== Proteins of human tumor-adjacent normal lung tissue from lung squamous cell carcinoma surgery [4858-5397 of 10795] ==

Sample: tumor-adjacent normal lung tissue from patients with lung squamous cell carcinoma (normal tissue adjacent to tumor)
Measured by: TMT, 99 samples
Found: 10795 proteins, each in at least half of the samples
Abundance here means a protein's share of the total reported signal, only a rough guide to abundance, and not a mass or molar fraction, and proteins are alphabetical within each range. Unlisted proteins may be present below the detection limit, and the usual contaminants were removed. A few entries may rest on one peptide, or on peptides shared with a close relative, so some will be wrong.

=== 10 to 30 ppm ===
ACAN (Aggrecan core protein)
ACAP1 (Arf-GAP with coiled-coil, ANK repeat and PH domain-containing protein 1)
ACBD5 (Acyl-CoA-binding domain-containing protein 5)
ACOT11 (Acyl-coenzyme A thioesterase 11)
ACOT8 (Acyl-coenzyme A thioesterase 8)
ACOX3 (Peroxisomal acyl-coenzyme A oxidase 3)
ACTR8 (Actin-related protein 8)
ACY1 (Aminoacylase-1)
ACYP2 (Acylphosphatase-2)
ADAM17 (Disintegrin and metalloproteinase domain-containing protein 17)
ADAP1 (Arf-GAP with dual PH domain-containing protein 1)
ADGRL2 (Adhesion G protein-coupled receptor L2)
AFAP1L2 (Actin filament-associated protein 1-like 2)
AFTPH (Aftiphilin)
AGPAT1 (1-acyl-sn-glycerol-3-phosphate acyltransferase alpha)
AHCTF1 (Protein ELYS)
AIF1L (Allograft inflammatory factor 1-like)
AIFM2 (Ferroptosis suppressor protein 1)
AKNA (Microtubule organization protein AKNA)
AMOTL1 (Angiomotin-like protein 1)
ANXA8L1 (Annexin A8-like protein 1)
ARAF (Serine/threonine-protein kinase A-Raf)
ARFIP2 (Arfaptin-2)
ARHGEF10L (Rho guanine nucleotide exchange factor 10-like protein)
ARHGEF26 (Rho guanine nucleotide exchange factor 26)
ARHGEF5 (Rho guanine nucleotide exchange factor 5)
ARID1B (AT-rich interactive domain-containing protein 1B)
ARMCX1 (Armadillo repeat-containing X-linked protein 1)
ARMCX3 (Armadillo repeat-containing X-linked protein 3)
ASCC1 (Activating signal cointegrator 1 complex subunit 1)
ASCC2 (Activating signal cointegrator 1 complex subunit 2)
ASF1A (Histone chaperone ASF1A)
ATG2B (Autophagy-related protein 2 homolog B)
ATG4B (Cysteine protease ATG4B)
AVL9 (Late secretory pathway protein AVL9 homolog)
B4GALT1 (Beta-1,4-galactosyltransferase 1)
BAD (Bcl2-associated agonist of cell death)
BCHE (Cholinesterase)
BCL2L1 (Bcl-2-like protein 1)
BCLAF3 (BCLAF1 and THRAP3 family member 3)
BLOC1S4 (Biogenesis of lysosome-related organelles complex 1 subunit 4)
BLTP2 (Bridge-like lipid transfer protein family member 2)
BMS1 (Ribosome biogenesis protein BMS1 homolog)
BNC2 (Zinc finger protein basonuclin-2)
BNIP1 (Vesicle transport protein SEC20)
BRAT1 (Integrator complex assembly factor BRAT1)
BRD7 (Bromodomain-containing protein 7)
BRD9 (Bromodomain-containing protein 9)
BSPRY (B box and SPRY domain-containing protein)
BST1 (ADP-ribosyl cyclase/cyclic ADP-ribose hydrolase 2)
BTBD8 (BTB/POZ domain-containing protein 8)
BTBD9 (BTB/POZ domain-containing protein 9)
C2orf49 (Ashwin)
CAMK4 (Calcium/calmodulin-dependent protein kinase type IV)
CAMSAP2 (Calmodulin-regulated spectrin-associated protein 2)
CAMSAP3 (Calmodulin-regulated spectrin-associated protein 3)
CAPN7 (Calpain-7)
CARD19 (Caspase recruitment domain-containing protein 19)
CCDC102A (Coiled-coil domain-containing protein 102A)
CCN1 (CCN family member 1)
CCN2 (CCN family member 2)
CD163L1 (Scavenger receptor cysteine-rich type 1 protein M160)
CD2 (T-cell surface antigen CD2)
CD248 (Endosialin)
CD40 (Tumor necrosis factor receptor superfamily member 5)
CDC16 (Cell division cycle protein 16 homolog)
CDC26 (Anaphase-promoting complex subunit CDC26)
CDC27 (Cell division cycle protein 27 homolog)
CDC37L1 (Hsp90 co-chaperone Cdc37-like 1)
CDH3 (Cadherin-3)
CDKN2AIPNL (CDKN2AIP N-terminal-like protein)
CEACAM8 (Cell adhesion molecule CEACAM8)
CHI3L1 (Chitinase-3-like protein 1)
CHM (Rab proteins geranylgeranyltransferase component A 1)
CHMP3 (Charged multivesicular body protein 3)
CIC (Protein capicua homolog)
CIR1 (Corepressor interacting with RBPJ 1)
CLASRP (CLK4-associating serine/arginine rich protein)
CLCN3 (H(+)/Cl(-) exchange transporter 3)
CLCN7 (H(+)/Cl(-) exchange transporter 7)
CLEC11A (C-type lectin domain family 11 member A)
CMTM4 (CKLF-like MARVEL transmembrane domain-containing protein 4)
COA7 (Cytochrome c oxidase assembly factor 7)
COL17A1 (Collagen alpha-1(XVII) chain)
COL4A3 (Collagen alpha-3(IV) chain)
COL5A3 (Collagen alpha-3(V) chain)
COL8A1 (Collagen alpha-1(VIII) chain)
COPZ2 (Coatomer subunit zeta-2)
COQ8A (Atypical kinase COQ8A, mitochondrial)
CPSF4 (Cleavage and polyadenylation specificity factor subunit 4)
CREB1 (Cyclic AMP-responsive element-binding protein 1)
CREBBP (CREB-binding protein)
CROCC2 (Ciliary rootlet coiled-coil protein 2)
CRTC1 (CREB-regulated transcription coactivator 1)
CTDSPL2 (CTD small phosphatase-like protein 2)
CTHRC1 (Collagen triple helix repeat-containing protein 1)
CYP4B1 (Cytochrome P450 4B1)
CYP4X1 (Cytochrome P450 4X1)
CYTH1 (Cytohesin-1)
DAGLA (Diacylglycerol lipase-alpha)
DCAF13 (DDB1- and CUL4-associated factor 13)
DCAF6 (DDB1- and CUL4-associated factor 6)
DDX20 (Probable ATP-dependent RNA helicase DDX20)
DDX47 (Probable ATP-dependent RNA helicase DDX47)
DECR2 (Peroxisomal 2,4-dienoyl-CoA reductase [(3E)-enoyl-CoA-producing])
DENND2D (DENN domain-containing protein 2D)
DENND4B (DENN domain-containing protein 4B)
DEPDC5 (GATOR1 complex protein DEPDC5)
DHRS3 (Short-chain dehydrogenase/reductase 3)
DHTKD1 (2-oxoadipate dehydrogenase complex component E1)
DMXL2 (DmX-like protein 2)
DNAJB12 (DnaJ homolog subfamily B member 12)
DNAJC17 (DnaJ homolog subfamily C member 17)
DNM1 (Dynamin-1)
DNM3 (Dynamin-3)
DNMBP (Dynamin-binding protein)
DOCK5 (Dedicator of cytokinesis protein 5)
DTD1 (D-aminoacyl-tRNA deacylase 1)
DVL2 (Segment polarity protein dishevelled homolog DVL-2)
EARS2 (Nondiscriminating glutamyl-tRNA synthetase EARS2, mitochondrial)
EBAG9 (Receptor-binding cancer antigen expressed on SiSo cells)
EEF2K (Eukaryotic elongation factor 2 kinase)
EFHD1 (EF-hand domain-containing protein D1)
EFR3A (Protein EFR3 homolog A)
EGLN1 (Egl nine homolog 1)
EHBP1 (EH domain-binding protein 1)
EIF4E3 (Eukaryotic translation initiation factor 4E type 3)
EIF4ENIF1 (Eukaryotic translation initiation factor 4E transporter)
ELAC2 (Zinc phosphodiesterase ELAC protein 2)
ELAPOR2 (Endosome/lysosome-associated apoptosis and autophagy regulator family member 2)
ELF1 (ETS-related transcription factor Elf-1)
ELP4 (Elongator complex protein 4)
EMC10 (ER membrane protein complex subunit 10)
EMC7 (Endoplasmic reticulum membrane protein complex subunit 7)
ENPP2 (Autotaxin)
ENSG00000134987
ENSG00000152061
ENSG00000164172
ENSG00000278845
EPS8L1 (Epidermal growth factor receptor kinase substrate 8-like protein 1)
EXD2 (Exonuclease 3'-5' domain-containing protein 2)
EXOSC3 (Exosome complex component RRP40)
EXOSC9 (Exosome complex component RRP45)
FABP7 (Fatty acid-binding protein, brain)
FAHD2A (Oxaloacetate tautomerase FAHD2A, mitochondrial)
FAP (Prolyl endopeptidase FAP)
FAT4 (Protocadherin Fat 4)
FBLN7 (Fibulin-7)
FCN2 (Ficolin-2)
FDFT1 (Squalene synthase)
FEZ1 (Fasciculation and elongation protein zeta-1)
FGF2 (Fibroblast growth factor 2)
FGR (Tyrosine-protein kinase Fgr)
FIG4 (Polyphosphoinositide phosphatase)
FMO2 (Flavin-containing monooxygenase 2)
FMO3 (Flavin-containing monooxygenase 3)
FNDC3B (Fibronectin type III domain-containing protein 3B)
FYTTD1 (UAP56-interacting factor)
GADD45GIP1 (Large ribosomal subunit protein mL64)
GALNT7 (N-acetylgalactosaminyltransferase 7)
GCSH (Glycine cleavage system H protein, mitochondrial)
GDAP2 (Ganglioside-induced differentiation-associated protein 2)
GDF10 (Growth/differentiation factor 10)
GFRA1 (GDNF family receptor alpha-1)
GLMN (Glomulin)
GLMP (Glycosylated lysosomal membrane protein)
GNE (Bifunctional UDP-N-acetylglucosamine 2-epimerase/N-acetylmannosamine kinase)
GNG10 (Guanine nucleotide-binding protein G(I)/G(S)/G(O) subunit gamma-10)
GNPAT (Dihydroxyacetone phosphate acyltransferase)
GOLGA1 (Golgin subfamily A member 1)
GOLM2 (Protein GOLM2)
GORASP1 (Golgi reassembly-stacking protein 1)
GPR108 (Protein GPR108)
GPS2 (G protein pathway suppressor 2)
GRAMD4 (GRAM domain-containing protein 4)
GSK3A (Glycogen synthase kinase-3 alpha)
GTF2E1 (General transcription factor IIE subunit 1)
GTF3C3 (General transcription factor 3C polypeptide 3)
GZMA (Granzyme A)
HACL1 (2-hydroxyacyl-CoA lyase 1)
HAX1 (HCLS1-associated protein X-1)
HDAC3 (Histone deacetylase 3)
HDAC7 (Histone deacetylase 7)
HERC1 (Probable E3 ubiquitin-protein ligase HERC1)
HGFAC (Hepatocyte growth factor activator serine protease)
HIF1AN (Hypoxia-inducible factor 1-alpha inhibitor)
HMCES (Abasic site processing protein HMCES)
HMG20A (High mobility group protein 20A)
HOOK1 (Protein Hook homolog 1)
HSD17B6 (17-beta-hydroxysteroid dehydrogenase type 6)
HSD17B7 (3-keto-steroid reductase/17-beta-hydroxysteroid dehydrogenase 7)
HSPA13 (Heat shock 70 kDa protein 13)
IFT172 (Intraflagellar transport protein 172 homolog)
IFT46 (Intraflagellar transport protein 46 homolog)
IGFBP6 (Insulin-like growth factor-binding protein 6)
IGHV1-46 (Immunoglobulin heavy variable 1-46)
IGHV3-73 (Immunoglobulin heavy variable 3-73)
IGKV1D-13 (Immunoglobulin kappa variable 1D-13)
IGLV2-18 (Immunoglobulin lambda variable 2-18)
IL1R2 (Interleukin-1 receptor type 2)
INIP (SOSS complex subunit C)
INPP5B (Type II inositol 1,4,5-trisphosphate 5-phosphatase)
INTS1 (Integrator complex subunit 1)
INTS14 (Integrator complex subunit 14)
IRF2 (Interferon regulatory factor 2)
ITPK1 (Inositol-tetrakisphosphate 1-kinase)
JAM3 (Junctional adhesion molecule C)
KAT7 (Histone acetyltransferase KAT7)
KAT8 (Histone acetyltransferase KAT8)
KIF21A (Kinesin-like protein KIF21A)
KLHL6 (Kelch-like protein 6)
KMT2A (Histone-lysine N-methyltransferase 2A)
KMT2B (Histone-lysine N-methyltransferase 2B)
KPNA2 (Importin subunit alpha-1)
LARP7 (La-related protein 7)
LBH (Protein LBH)
LDLRAP1 (Low density lipoprotein receptor adapter protein 1)
LIMK1 (LIM domain kinase 1)
LITAF (Lipopolysaccharide-induced tumor necrosis factor-alpha factor)
LMBRD1 (Lysosomal cobalamin transport escort protein LMBD1)
LMTK2 (Serine/threonine-protein kinase LMTK2)
LOXL1 (Lysyl oxidase homolog 1)
LPIN1 (Phosphatidate phosphatase LPIN1)
LPIN2 (Phosphatidate phosphatase LPIN2)
LY6D (Lymphocyte antigen 6D)
LYSMD2 (LysM and putative peptidoglycan-binding domain-containing protein 2)
MAP3K7 (Mitogen-activated protein kinase kinase kinase 7)
MAP4K5 (Mitogen-activated protein kinase kinase kinase kinase 5)
MARK3 (MAP/microtubule affinity-regulating kinase 3)
MBL2 (Mannose-binding protein C)
MCAT (Malonyl-CoA-acyl carrier protein transacylase, mitochondrial)
MCC (Colorectal mutant cancer protein)
MED14 (Mediator of RNA polymerase II transcription subunit 14)
MED29 (Mediator of RNA polymerase II transcription subunit 29)
MED8 (Mediator of RNA polymerase II transcription subunit 8)
METTL14 (N(6)-adenosine-methyltransferase non-catalytic subunit METTL14)
METTL16 (RNA N(6)-adenosine-methyltransferase METTL16)
Mgu (Uroporphyrinogen-III synthase)
MICAL2 ([F-actin]-monooxygenase MICAL2)
MICALL2 (MICAL-like protein 2)
MICU2 (Calcium uptake protein 2, mitochondrial)
MINDY1 (Ubiquitin carboxyl-terminal hydrolase MINDY-1)
MINPP1 (Multiple inositol polyphosphate phosphatase 1)
MKI67 (Proliferation marker protein Ki-67)
MLF1 (Myeloid leukemia factor 1)
MLLT1 (Protein ENL)
MMP10 (Stromelysin-2)
MORC3 (MORC family CW-type zinc finger protein 3)
MPDU1 (Mannose-P-dolichol utilization defect 1 protein)
MPG (DNA-3-methyladenine glycosylase)
MPHOSPH10 (U3 small nucleolar ribonucleoprotein protein MPP10)
MPHOSPH6 (M-phase phosphoprotein 6)
MRPL1 (Large ribosomal subunit protein uL1m)
MRPL13 (Large ribosomal subunit protein uL13m)
MRPL19 (Large ribosomal subunit protein bL19m)
MRPL24 (Large ribosomal subunit protein uL24m)
MRPL27 (Large ribosomal subunit protein bL27m)
MRPL3 (Large ribosomal subunit protein uL3m)
MRPL37 (Large ribosomal subunit protein mL37)
MRPL44 (Large ribosomal subunit protein mL44)
MRPL47 (Large ribosomal subunit protein uL29m)
MRPL50 (Large ribosomal subunit protein mL50)
MRPS12 (Small ribosomal subunit protein uS12m)
MRPS16 (Small ribosomal subunit protein bS16m)
MRPS18A (Large ribosomal subunit protein mL66)
MRPS23 (Small ribosomal subunit protein mS23)
MRPS25 (Small ribosomal subunit protein mS25)
MRPS35 (Small ribosomal subunit protein mS35)
MRPS5 (Small ribosomal subunit protein uS5m)
MRTFA (Myocardin-related transcription factor A)
MSH3 (DNA mismatch repair protein Msh3)
MTF2 (Metal-response element-binding transcription factor 2)
MTIF2 (Translation initiation factor IF-2, mitochondrial)
MTMR9 (Myotubularin-related protein 9)
MVB12A (Multivesicular body subunit 12A)
MVB12B (Multivesicular body subunit 12B)
MYH7 (Myosin-7)
MYL6B (Myosin light chain 6B)
MYO19 (Unconventional myosin-XIX)
NAB2 (NGFI-A-binding protein 2)
NACC1 (Nucleus accumbens-associated protein 1)
NARS2 (Asparaginyl-tRNA synthetase)
NAT1 (Arylamine N-acetyltransferase 1)
NBDY (Negative regulator of P-body association)
NCAPD2 (Condensin complex subunit 1)
NCAPH (Condensin complex subunit 2)
NCDN (Neurochondrin)
NDNF (Protein NDNF)
NDRG4 (Protein NDRG4)
NDUFA13 (NADH dehydrogenase [ubiquinone] 1 alpha subcomplex subunit 13)
NDUFA9 (NADH dehydrogenase [ubiquinone] 1 alpha subcomplex subunit 9, mitochondrial)
NDUFAF3 (NADH dehydrogenase [ubiquinone] 1 alpha subcomplex assembly factor 3)
NEDD1 (Protein NEDD1)
NELFE (Negative elongation factor E)
NF2 (Merlin)
NFKBIA (NF-kappa-B inhibitor alpha)
NFKBIE (NF-kappa-B inhibitor epsilon)
NFX1 (Transcriptional repressor NF-X1)
NFXL1 (NF-X1-type zinc finger protein NFXL1)
NHEJ1 (Non-homologous end-joining factor 1)
NIFK (MKI67 FHA domain-interacting nucleolar phosphoprotein)
NKRF (NF-kappa-B-repressing factor)
NLE1 (Notchless protein homolog 1)
NOA1 (Nitric oxide-associated protein 1)
NOL9 (Polynucleotide 5'-hydroxyl-kinase NOL9)
NOP16 (Nucleolar protein 16)
NOP9 (Nucleolar protein 9)
NOS1AP (Carboxyl-terminal PDZ ligand of neuronal nitric oxide synthase protein)
NOSIP (Nitric oxide synthase-interacting protein)
NPAT (Protein NPAT)
NPM3 (Nucleoplasmin-3)
NRF1 (Nuclear respiratory factor 1)
NSD3 (Histone-lysine N-methyltransferase NSD3)
NSRP1 (Nuclear speckle splicing regulatory protein 1)
NTAN1 (Protein N-terminal asparagine amidohydrolase)
NUBPL (Iron-sulfur cluster transfer protein NUBPL)
NUDT1 (Oxidized purine nucleoside triphosphate hydrolase)
NUMBL (Numb-like protein)
OCRL (Inositol polyphosphate 5-phosphatase OCRL)
ODF2L (Protein BCAP)
OSBPL10 (Oxysterol-binding protein-related protein 10)
OSBPL3 (Oxysterol-binding protein-related protein 3)
OSMR (Oncostatin-M-specific receptor subunit beta)
OTUD6B (Deubiquitinase OTUD6B)
OTUD7B (OTU domain-containing protein 7B)
OXA1L (Mitochondrial inner membrane protein OXA1L)
P3H3 (Prolyl 3-hydroxylase 3)
PAIP2 (Polyadenylate-binding protein-interacting protein 2)
PAPOLA (Poly(A) polymerase alpha)
PAPPA (Pappalysin-1)
PARVG (Gamma-parvin)
PATL1 (Protein PAT1 homolog 1)
PCBD2 (Pterin-4-alpha-carbinolamine dehydratase 2)
PDE2A (cGMP-dependent 3',5'-cyclic phosphodiesterase)
PDE6D (Retinal rod rhodopsin-sensitive cGMP 3',5'-cyclic phosphodiesterase subunit delta)
PDK3 ([Pyruvate dehydrogenase (acetyl-transferring)] kinase isozyme 3, mitochondrial)
PDZD2 (PDZ domain-containing protein 2)
PDZD8 (PDZ domain-containing protein 8)
PEBP4 (Phosphatidylethanolamine-binding protein 4)
PEX5 (Peroxisomal targeting signal 1 receptor)
PHC3 (Polyhomeotic-like protein 3)
PHKA2 (Phosphorylase b kinase regulatory subunit alpha, liver isoform)
PHLDA3 (Pleckstrin homology-like domain family A member 3)
PHRF1 (PHD and RING finger domain-containing protein 1)
PI4K2A (Phosphatidylinositol 4-kinase type 2-alpha)
PIGS (GPI-anchor transamidase component PIGS)
PKP4 (Plakophilin-4)
PLEKHF1 (Pleckstrin homology domain-containing family F member 1)
PLP1 (Myelin proteolipid protein)
PLXND1 (Plexin-D1)
PM20D2 (Xaa-Arg dipeptidase)
POGLUT2 (Protein O-glucosyltransferase 2)
POLB (DNA polymerase beta)
POLD1 (DNA polymerase delta catalytic subunit)
POLE3 (DNA polymerase epsilon subunit 3)
POLG (DNA polymerase subunit gamma-1)
POLR2G (DNA-directed RNA polymerase II subunit RPB7)
POMP (Proteasome maturation protein)
PPP1R9A (Neurabin-1)
PPP2R2C (Serine/threonine-protein phosphatase 2A 55 kDa regulatory subunit B gamma isoform)
PPP2R2D (Serine/threonine-protein phosphatase 2A 55 kDa regulatory subunit B delta isoform)
PRKCE (Protein kinase C epsilon type)
PRKCH (Protein kinase C eta type)
PRKRIP1 (PRKR-interacting protein 1)
PRR14 (Proline-rich protein 14)
PSME3IP1 (PSME3-interacting protein)
PTDSS1 (Phosphatidylserine synthase 1)
PTEN (Phosphatidylinositol 3,4,5-trisphosphate 3-phosphatase and dual-specificity protein phosphatase PTEN)
PTGR3 (Prostaglandin reductase 3)
PTN (Pleiotrophin)
PTPN7 (Tyrosine-protein phosphatase non-receptor type 7)
PTPRCAP (Protein tyrosine phosphatase receptor type C-associated protein)
PTPRK (Receptor-type tyrosine-protein phosphatase kappa)
PUM2 (Pumilio homolog 2)
PUS7 (Pseudouridylate synthase 7 homolog)
PVR (Poliovirus receptor)
PYCR2 (Pyrroline-5-carboxylate reductase 2)
PZP (Pregnancy zone protein)
R3HCC1L (Coiled-coil domain-containing protein R3HCC1L)
RAB43 (Ras-related protein Rab-43)
RAB44 (Ras-related protein Rab-44)
RAB9A (Ras-related protein Rab-9A)
RAMP2 (Receptor activity-modifying protein 2)
RANBP6 (Ran-binding protein 6)
RASGRF2 (Ras-specific guanine nucleotide-releasing factor 2)
RB1 (Retinoblastoma-associated protein)
RBBP6 (E3 ubiquitin-protein ligase RBBP6)
RBL2 (Retinoblastoma-like protein 2)
RBM19 (Probable RNA-binding protein 19)
RBP5 (Retinol-binding protein 5)
RBP7 (Retinoid-binding protein 7)
RCC1L (RCC1-like G exchanging factor-like protein)
RCHY1 (RING finger and CHY zinc finger domain-containing protein 1)
RCL1 (RNA 3'-terminal phosphate cyclase-like protein)
RCOR3 (REST corepressor 3)
REEP3 (Receptor expression-enhancing protein 3)
REEP4 (Receptor expression-enhancing protein 4)
RELL1 (RELT-like protein 1)
RETREG2 (Reticulophagy regulator 2)
RFX5 (DNA-binding protein RFX5)
RGS19 (Regulator of G-protein signaling 19)
RGS3 (Regulator of G-protein signaling 3)
RHOF (Rho-related GTP-binding protein RhoF)
RIF1 (Telomere-associated protein RIF1)
RILPL1 (RILP-like protein 1)
RIOK3 (Serine/threonine-protein kinase RIO3)
RIOX1 (Ribosomal oxygenase 1)
RMC1 (Regulator of MON1-CCZ1 complex)
RNASEH2C (Ribonuclease H2 subunit C)
RNF113A (E3 ubiquitin-protein ligase RNF113A)
RNF126 (E3 ubiquitin-protein ligase RNF126)
RPF1 (Ribosome production factor 1)
RPRD1A (Regulation of nuclear pre-mRNA domain-containing protein 1A)
RPS4Y1 (Small ribosomal subunit protein eS4, Y isoform 1)
RRP1 (Ribosomal RNA processing protein 1 homolog A)
RRP9 (U3 small nucleolar RNA-interacting protein 2)
RSRC2 (Arginine/serine-rich coiled-coil protein 2)
RTKN (Rhotekin)
RUFY2 (RUN and FYVE domain-containing protein 2)
RUFY3 (Protein RUFY3)
SAA2 (Serum amyloid A-2 protein)
SAP30L (Histone deacetylase complex subunit SAP30L)
SASH1 (SAM and SH3 domain-containing protein 1)
SCAF1 (Splicing factor, arginine/serine-rich 19)
SCOC (Short coiled-coil protein)
SDAD1 (Protein SDA1 homolog)
SDR16C5 (Epidermal retinol dehydrogenase 2)
SELENOS (Selenoprotein S)
SESTD1 (SEC14 domain and spectrin repeat-containing protein 1)
SETMAR (Histone-lysine N-methyltransferase SETMAR)
SFRP4 (Secreted frizzled-related protein 4)
SGTB (Small glutamine-rich tetratricopeptide repeat-containing protein beta)
SH3BP5L (SH3 domain-binding protein 5-like)
SHARPIN (Sharpin)
SHBG (Sex hormone-binding globulin)
SHROOM2 (Protein Shroom2)
SHROOM4 (Protein Shroom4)
SLC11A2 (Natural resistance-associated macrophage protein 2)
SLC12A4 (Solute carrier family 12 member 4)
SLC16A1 (Monocarboxylate transporter 1)
SLC43A3 (Equilibrative nucleobase transporter 1)
SMARCA1 (SWI/SNF-related matrix-associated actin-dependent regulator of chromatin subfamily A member 1)
SMARCD1 (SWI/SNF-related matrix-associated actin-dependent regulator of chromatin subfamily D member 1)
SMG9 (Nonsense-mediated mRNA decay factor SMG9)
SMPD4 (Sphingomyelin phosphodiesterase 4)
SNX7 (Sorting nexin-7)
SPAST (Spastin)
SPG7 (Mitochondrial inner membrane m-AAA protease component paraplegin)
SPIN1 (Spindlin-1)
SPTLC2 (Serine palmitoyltransferase 2)
SRPX (Sushi repeat-containing protein SRPX)
SRXN1 (Sulfiredoxin-1)
SSU72 (RNA polymerase II subunit A C-terminal domain phosphatase SSU72)
STARD13 (StAR-related lipid transfer protein 13)
STAT5A (Signal transducer and activator of transcription 5A)
STEAP3 (Metalloreductase STEAP3)
STK32C (Serine/threonine-protein kinase 32C)
STRBP (Spermatid perinuclear RNA-binding protein)
SUGP2 (SURP and G-patch domain-containing protein 2)
SUMF1 (Formylglycine-generating enzyme)
SUPV3L1 (ATP-dependent RNA helicase SUPV3L1, mitochondrial)
SURF1 (Surfeit locus protein 1)
SURF6 (Surfeit locus protein 6)
SVEP1 (Sushi, von Willebrand factor type A, EGF and pentraxin domain-containing protein 1)
SYNC (Syncoilin)
SYNRG (Synergin gamma)
TAF10 (Transcription initiation factor TFIID subunit 10)
TAF6 (Transcription initiation factor TFIID subunit 6)
TAPBPL (Tapasin-related protein)
TARS3 (Threonine--tRNA ligase 2, cytoplasmic)
TBC1D1 (TBC1 domain family member 1)
TBC1D14 (TBC1 domain family member 14)
TBC1D20 (TBC1 domain family member 20)
TBC1D8B (TBC1 domain family member 8B)
TBRG4 (FAST kinase domain-containing protein 4)
TCEAL3 (Transcription elongation factor A protein-like 3)
TCF25 (Ribosome quality control complex subunit TCF25)
TCHP (Trichoplein keratin filament-binding protein)
TCP11L1 (T-complex protein 11-like protein 1)
TGFB1 (Transforming growth factor beta-1 proprotein)
THTPA (Thiamine-triphosphatase)
TIMM8B (Mitochondrial import inner membrane translocase subunit Tim8 B)
TLR2 (Toll-like receptor 2)
TLR3 (Toll-like receptor 3)
TMEM106B (Transmembrane protein 106B)
TMEM19 (Transmembrane protein 19)
TMEM192 (Transmembrane protein 192)
TMEM214 (Transmembrane protein 214)
TNIP2 (TNFAIP3-interacting protein 2)
TOMM40 (Mitochondrial import receptor subunit TOM40 homolog)
TOR1B (Torsin-1B)
TPRKB (EKC/KEOPS complex subunit TPRKB)
TPRN (Taperin)
TRAPPC10 (Trafficking protein particle complex subunit 10)
TRAPPC11 (Trafficking protein particle complex subunit 11)
TREX1 (Three-prime repair exonuclease 1)
TRIAP1 (TP53-regulated inhibitor of apoptosis 1)
TRIP4 (Activating signal cointegrator 1)
TRMT1L (tRNA (guanine(27)-N(2))-dimethyltransferase)
TRMT2A (tRNA (uracil-5-)-methyltransferase homolog A)
TSC22D2 (TSC22 domain family protein 2)
TSC22D3 (TSC22 domain family protein 3)
TSPAN9 (Tetraspanin-9)
TSPYL1 (Testis-specific Y-encoded-like protein 1)
TSPYL5 (Testis-specific Y-encoded-like protein 5)
TSSC4 (U5 small nuclear ribonucleoprotein TSSC4)
TTC17 (Tetratricopeptide repeat protein 17)
TTC4 (Tetratricopeptide repeat protein 4)
TTC7B (Tetratricopeptide repeat protein 7B)
TUT7 (Terminal uridylyltransferase 7)
UBE2A (Ubiquitin-conjugating enzyme E2 A)
UBE3B (Ubiquitin-protein ligase E3B)
UBN1 (Ubinuclein-1)
UBR2 (E3 ubiquitin-protein ligase UBR2)
UPF3B (Regulator of nonsense transcripts 3B)
UQCC2 (Ubiquinol-cytochrome c reductase complex assembly factor 2)
URI1 (Unconventional prefoldin RPB5 interactor 1)
USE1 (Vesicle transport protein USE1)
USP13 (Ubiquitin carboxyl-terminal hydrolase 13)
USP54 (Ubiquitin carboxyl-terminal hydrolase 54)
VEGFD (Vascular endothelial growth factor D)
VNN2 (Pantetheine hydrolase VNN2)
VPS13D (Intermembrane lipid transfer protein VPS13D)
VPS33A (Vacuolar protein sorting-associated protein 33A)
VWA8 (von Willebrand factor A domain-containing protein 8)
WASHC2A (WASH complex subunit 2A)
WDR12 (Ribosome biogenesis protein WDR12)
WDR59 (GATOR2 complex protein WDR59)
WDR74 (WD repeat-containing protein 74)
WDR75 (WD repeat-containing protein 75)
WLS (Protein wntless homolog)
XIAP (E3 ubiquitin-protein ligase XIAP)
XPC (DNA repair protein complementing XP-C cells)
XRCC4 (DNA repair protein XRCC4)
ZC3HC1 (Zinc finger C3HC-type protein 1)
ZDHHC17 (Palmitoyltransferase ZDHHC17)
ZFYVE21 (Zinc finger FYVE domain-containing protein 21)
ZNF346 (Zinc finger protein 346)
ZNF687 (Zinc finger protein 687)
ZNHIT6 (Box C/D snoRNA protein 1)